## Mus musculus S100a11, Protein S100-A11 (entries 1 to 228 of 456)

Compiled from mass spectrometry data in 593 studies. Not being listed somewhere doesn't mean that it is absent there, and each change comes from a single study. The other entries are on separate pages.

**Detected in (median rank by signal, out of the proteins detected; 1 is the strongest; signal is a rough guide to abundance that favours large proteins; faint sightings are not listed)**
• pancreatic cancer cells	rank 9 of 7100 (1 study)
• renal proximal tubule cells	rank 18 of 2000 (1 study)
• C2C12 myoblasts	rank 17 of 1700 (1 study)
• Hepa 1-6 cells	rank 42 of 6100 (2 studies, 27 to 56)
• liver-recruited macrophages	rank 44 of 4600 (1 study)
• Hoxb8-derived macrophages	rank 58 of 5100 (2 studies, 49 to 66)
• pancreatic cancer organoids	rank 69 of 5100 (1 study)
• iKras PDAC cells	rank 79 of 5100 (1 study)
• gonadal white adipocytes	rank 99 of 7600 (1 study)
• granulosa cells	rank 73 of 3200 (1 study)
• primary myoblasts	rank 94 of 5000 (2 studies, 25 to 160)
• monocytic MDSCs	rank 58 of 1900 (1 study)
• MutuDC cells	rank 120 of 6400 (1 study)
• Renca cells	rank 47 of 920 (1 study)
• epididymal white adipose tissue	rank 110 of 4800 (5 studies, 40 to 1200)
• bone marrow neutrophils	rank 110 of 4000 (3 studies, 31 to 810)
• kidney medullary cells	rank 110 of 4200 (1 study)
• small cell lung cancer cells	rank 150 of 5700 (1 study)
• γδT17 cells	rank 160 of 6100 (1 study)
• mast cells	rank 170 of 6600 (1 study)
• C2C12 myotubes	rank 130 of 3800 (3 studies, 96 to 560)
• bone marrow	rank 110 of 2600 (4 studies, 49 to 160)
• Hoxb8-derived neutrophils	rank 140 of 3900 (1 study)
• bone marrow-derived dendritic cells (Mus musculus with Murine coronavirus)	rank 120 of 2600 (1 study)
• RIL-175 cells	rank 110 of 1900 (1 study)
• mIMCD-3 cells	rank 180 of 5100 (2 studies, 120 to 240)
• NIH-3T3 cells	rank 170 of 4300 (9 studies, middle half 100 to 610)
• bEnd.3 cells	rank 190 of 5300 (2 studies, 160 to 220)
• visceral adipose tissue	rank 220 of 6300 (2 studies, 100 to 330)
• skin fibroblasts	rank 200 of 5400 (1 study)
• saliva	rank 160 of 2700 (1 study)
• skin	rank 170 of 2600 (4 studies, 45 to 820)
• stomach	rank 300 of 8000 (2 studies, 210 to 390)
• bronchoalveolar lavage fluid	rank 90 of 690 (4 studies, 76 to 1200)
• RAW264.7 cells (Mus musculus with Streptococcus suis)	rank 190 of 2800 (1 study)
• tear fluid	rank 130 of 1300 (2 studies, 82 to 180)
• forepaw	rank 220 of 3500 (1 study)
• lung fibroblasts	rank 320 of 7100 (1 study)
• lung	rank 280 of 5000 (21 studies, middle half 130 to 1200)
• bone marrow monocytes	rank 250 of 4100 (1 study)
• AML12 cells	rank 250 of 4100 (3 studies, 230 to 320)
• calvarial osteoblasts	rank 280 of 4800 (1 study)
• bone marrow-derived dendritic cells	rank 220 of 2900 (2 studies, 120 to 310)
• subcutaneous adipose tissue	rank 320 of 6200 (2 studies, 220 to 420)
• 3T3-L1 adipocytes	rank 230 of 3000 (1 study)
• forearm bone	rank 340 of 6400 (1 study)
• E0771 cells	rank 330 of 6000 (1 study)
• aorta	rank 190 of 1900 (5 studies, 84 to 980)
• cardiac outflow tract	rank 350 of 6200 (1 study)
• LM3 cells	rank 340 of 5800 (1 study)
• bone marrow-derived macrophages (Mus musculus with Mycobacterium avium)	rank 200 of 2100 (1 study)
• blood myeloid cells	rank 380 of 6000 (1 study)
• pelvis	rank 390 of 6100 (1 study)
• muscle stem cells	rank 380 of 5900 (2 studies, 320 to 440)
• macrophages	rank 370 of 5500 (2 studies, 45 to 700)
• pancreatic epithelial cells	rank 370 of 5400 (1 study)
• Pfa1 embryonic fibroblasts	rank 240 of 1900 (1 study)
• embryonic fibroblasts	rank 370 of 4700 (25 studies, middle half 160 to 700)
• small mesenteric artery	rank 180 of 1100 (1 study)
• femur	rank 330 of 3700 (2 studies, 330 to 340)
• pulmonary artery smooth muscle cells	rank 260 of 2200 (1 study)
• Pfa1 cells	rank 360 of 4100 (1 study)
• osteoclasts	rank 350 of 3400 (1 study)
• back skin	rank 360 of 3600 (1 study)
• spleen	rank 480 of 6100 (11 studies, middle half 240 to 790)
• NCU10K cells	rank 370 of 3600 (1 study)
• synovial fluid	rank 280 of 2000 (1 study)
• activated splenocytes	rank 460 of 5000 (1 study)
• bone marrow stromal cells	rank 180 of 800 (1 study)
• spinal cord stem cell cultures	rank 570 of 7700 (1 study)
• mammary tumor cells	rank 350 of 2800 (2 studies, 180 to 510)
• blood basophils	rank 400 of 3700 (1 study)
• MPC3 cells	rank 340 of 2500 (1 study)
• small intestine	rank 550 of 6900 (1 study)
• blood progenitor cells	rank 620 of 8300 (1 study)
• LLC cells	rank 510 of 5500 (1 study)
• intestinal epithelial cells	rank 600 of 7300 (1 study)
• KPK cells	rank 430 of 3700 (1 study)
• seminal vesicle	rank 170 of 560 (1 study)
• calvaria	rank 510 of 4600 (1 study)
• subcutaneous white adipose tissue	rank 640 of 6900 (2 studies, 390 to 890)
• thoracic aorta	rank 520 of 4400 (2 studies, 460 to 570)
• gonadal white adipose tissue	rank 250 of 1000 (1 study)
• pancreatic islets	rank 600 of 5900 (5 studies, 270 to 2600)
• CD8+ T cells	rank 630 of 6100 (12 studies, middle half 430 to 2000)
• intestinal organoids	rank 550 of 4600 (3 studies, 280 to 890)
• pericytes	rank 580 of 5000 (1 study)
• cecal submucosal edema	rank 370 of 2100 (1 study)
• reprogrammed hepatocytes	rank 520 of 3800 (1 study)
• BMA3.1A7 cells	rank 650 of 5500 (1 study)
• astrocytes	rank 730 of 6800 (2 studies, 28 to 1400)
• sublingual gland	rank 560 of 3900 (1 study)
• MEF cells	rank 650 of 5100 (1 study)
• lung neutrophils	rank 580 of 4000 (2 studies, 340 to 810)
• fibroblasts	rank 740 of 6400 (2 studies, 450 to 1000)
• superior mesenteric artery	rank 460 of 2400 (1 study)
• LSK hematopoietic stem and progenitor cells	rank 360 of 1500 (1 study)
• colonic mucus	rank 360 of 1500 (1 study)
• myeloid-derived suppressor cells	rank 170 of 340 (1 study)
• CLU177 cells	rank 610 of 4100 (1 study)
• immortalized bone marrow-derived macrophages	rank 630 of 4400 (5 studies, 200 to 2300)
• oral lavage	rank 140 of 200 (1 study)
• C2C12 cells	rank 760 of 6100 (2 studies, 320 to 1200)
• flexor digitorum brevis muscle	rank 400 of 1700 (1 study)
• aortic arch	rank 440 of 1900 (2 studies, 150 to 720)
• RAW264.7 cells	rank 690 of 4900 (5 studies, 440 to 970)
• intestine	rank 790 of 6000 (4 studies, 270 to 1400)
• circle of Willis	rank 660 of 4000 (1 study)
• thymus	rank 940 of 7900 (2 studies, 420 to 1500)
• AML cells	rank 810 of 5600 (1 study)
• marginal zone B cells	rank 770 of 4900 (1 study)
• splenic marginal zone B cells	rank 770 of 4900 (1 study)
• cecum	rank 720 of 4200 (1 study)
• colon	rank 670 of 3400 (11 studies, middle half 400 to 870)
• TtT/GF cells	rank 510 of 2000 (1 study)
• spinal cord macrophages	rank 1000 of 8400 (1 study)
• CT26 cells	rank 530 of 2100 (1 study)
• urine	rank 520 of 2000 (1 study)
• middle cerebral artery	rank 380 of 1100 (1 study)
• prostate	rank 650 of 3100 (2 studies, 640 to 660)
• ovary	rank 980 of 6900 (2 studies, 300 to 1700)
• blood plasma	rank 520 of 1900 (2 studies, 420 to 620)
• muscle	rank 710 of 3500 (1 study)
• cortical astrocytes	rank 750 of 3900 (2 studies, 390 to 1100)
• splenic red pulp macrophages	rank 970 of 6400 (1 study)
• cochlea	rank 440 of 1300 (1 study)
• aortic root	rank 610 of 2400 (1 study)
• distal colon	rank 960 of 6000 (1 study)
• Paneth cells (Mus musculus with Salmonella enterica)	rank 860 of 4600 (1 study)
• ileum (Mus musculus with Schistosoma mansoni)	rank 420 of 1100 (1 study)
• lens fiber cells	rank 620 of 2300 (1 study)
• CD4+ T cells	rank 1100 of 6600 (8 studies, middle half 500 to 2300)
• bone marrow-derived macrophages	rank 860 of 4300 (12 studies, middle half 480 to 1600)
• proximal colon	rank 1000 of 5900 (1 study)
• MC3T3 cells	rank 290 of 480 (1 study)
• cortical projection neurons	rank 500 of 1400 (1 study)
• ileum	rank 800 of 3600 (2 studies, 440 to 1200)
• leukemia stem cells	rank 1000 of 6100 (2 studies, 18 to 2100)
• Paneth cells	rank 940 of 4600 (1 study)
• splenic CD4+ T cells	rank 570 of 1700 (1 study)
• preMegE bone marrow progenitors	rank 920 of 4200 (1 study)
• fetal liver HSPCs	rank 870 of 3800 (1 study)
• cardiac endothelial cells	rank 650 of 2100 (1 study)
• periodontal ligament	rank 320 of 500 (1 study)
• paw skin	rank 1200 of 6900 (2 studies, 1100 to 1300)
• adipose tissue	rank 1200 of 6500 (1 study)
• peritoneal macrophages	rank 1200 of 6800 (1 study)
• hematopoietic stem cells	rank 570 of 1500 (3 studies, 470 to 940)
• natural killer cells	rank 990 of 4600 (2 studies, 460 to 1500)
• preosteoclasts	rank 1100 of 5600 (1 study)
• kidney cortex	rank 600 of 1700 (1 study)
• alveolar macrophages	rank 940 of 4000 (1 study)
• hepatocellular carcinoma tumor	rank 490 of 1100 (1 study)
• heart left ventricle	rank 960 of 4200 (3 studies, 450 to 1800)
• cortical cultures	rank 980 of 4200 (1 study)
• Y1 cells	rank 880 of 3400 (1 study)
• spleen T cells	rank 880 of 3300 (1 study)
• jejunum	rank 1100 of 5400 (3 studies, 760 to 2200)
• kidney	rank 1100 of 4600 (23 studies, middle half 620 to 1400)
• Ba/F3 cells	rank 1100 of 4900 (3 studies, 850 to 3600)
• blastocyst	rank 1100 of 4300 (2 studies, 800 to 1300)
• brown adipose tissue	rank 1000 of 3800 (12 studies, middle half 680 to 1400)
• nucleus pulposus	rank 1100 of 4300 (1 study)
• cortical cultures (Mus musculus with Human alphaherpesvirus 1)	rank 1100 of 4100 (1 study)
• extensor digitorum longus muscle	rank 690 of 1600 (1 study)
• cortico-hippocampal neurons	rank 1000 of 3800 (1 study)
• morula	rank 970 of 3300 (1 study)
• MIN6 cells	rank 1600 of 8300 (1 study)
• posterior presomitic mesoderm	rank 1500 of 7400 (1 study)
• glomerulus	rank 1100 of 4200 (5 studies, 180 to 1900)
• pluripotent stem cells	rank 1500 of 7000 (1 study)
• submandibular gland	rank 1100 of 3900 (1 study)
• right ventricle	rank 1300 of 4900 (3 studies, 950 to 2300)
• sciatic nerve	rank 1500 of 6400 (5 studies, 620 to 1700)
• glomeruli	rank 1800 of 9700 (1 study)
• rod photoreceptors	rank 600 of 1100 (1 study)
• T cells	rank 1300 of 5100 (4 studies, 360 to 3400)
• dorsal root ganglion	rank 1600 of 7900 (3 studies, 1500 to 2800)
• colon epithelium (Mus musculus with Citrobacter rodentium)	rank 1500 of 6300 (1 study)
• B16-F10 cells	rank 1600 of 7400 (1 study)
• alveolar type 2 cells	rank 1100 of 3700 (1 study)
• neural progenitor cells	rank 1200 of 4300 (2 studies, 590 to 1800)
• skeletal muscle	rank 1100 of 3800 (8 studies, middle half 720 to 1300)
• KP-1 cells	rank 1100 of 3600 (1 study)
• soleus muscle	rank 1000 of 2700 (3 studies, 590 to 1100)
• rectus femoris muscle	rank 1000 of 2700 (1 study)
• microglia	rank 1500 of 6000 (7 studies, 550 to 3300)
• brain endothelial cells	rank 1300 of 4300 (5 studies, 270 to 1400)
• podocytes	rank 1400 of 5500 (2 studies, 960 to 1900)
• activated B cells	rank 1800 of 7800 (2 studies, 1000 to 2500)
• preCFU-E bone marrow progenitors	rank 1300 of 4400 (1 study)
• EpH4 cells	rank 850 of 1800 (1 study)
• somites	rank 1700 of 7500 (1 study)
• lung tumor	rank 1400 of 5000 (2 studies, 980 to 1900)
• cerebrospinal fluid	rank 1000 of 2500 (2 studies, 800 to 1200)
• hepatoma cells	rank 1900 of 8600 (1 study)
• heart	rank 1200 of 3600 (21 studies, middle half 960 to 1600)
• kidney (Mus musculus with Mouse kidney parvovirus)	rank 940 of 2100 (1 study)
• BV-2 cells	rank 1600 of 6100 (4 studies, 1000 to 2600)
• anterior presomitic mesoderm	rank 1800 of 7500 (1 study)
• left ventricle	rank 1500 of 4900 (4 studies, 1000 to 2900)
• embryo head	rank 1900 of 7400 (1 study)
• peripheral nerve	rank 1200 of 2900 (1 study)
• cortical neurons	rank 1800 of 6900 (3 studies, 510 to 5700)
• cytotoxic T cells	rank 1800 of 6600 (5 studies, 640 to 2200)
• pancreas	rank 1900 of 7400 (2 studies, 1700 to 2200)
• colon epithelial cells	rank 1500 of 4700 (5 studies, 230 to 2900)
• forebrain	rank 2000 of 7600 (1 study)
• embryonic stem cells	rank 1600 of 5200 (21 studies, middle half 950 to 2700)
• gastrocnemius muscle	rank 1600 of 4700 (2 studies, 1500 to 1700)
• colon crypt stem cells	rank 940 of 1600 (1 study)
• lung tumor-derived cells	rank 1000 of 1800 (1 study)
• lymph node fibroblastic reticular cells	rank 1300 of 2800 (1 study)
• lens	rank 1400 of 3100 (2 studies, 1100 to 1700)
• dorsal root ganglion macrophages	rank 1100 of 1900 (1 study)
• diaphragm	rank 2000 of 6100 (1 study)
• B16 cells	rank 1900 of 5600 (1 study)
• peritoneal exudate cells	rank 1800 of 4700 (1 study)
• sperm	rank 1700 of 4200 (3 studies, 540 to 2400)
• cardiomyocytes	rank 2000 of 5800 (2 studies, 1000 to 3000)
• cortical thymic epithelial cells	rank 1500 of 2900 (1 study)
• left atrium	rank 2000 of 5300 (2 studies, 630 to 3300)
• liver	rank 2100 of 5700 (48 studies, middle half 1400 to 3300)
• spinal cord neural stem cells	rank 2100 of 5400 (1 study)
• Hoxb8-FL cells	rank 1500 of 2600 (1 study)
• right atrium	rank 2200 of 5500 (2 studies, 590 to 3800)
• heart infarct border zone	rank 1600 of 2900 (1 study)
• testis	rank 2300 of 5900 (7 studies, 1400 to 3800)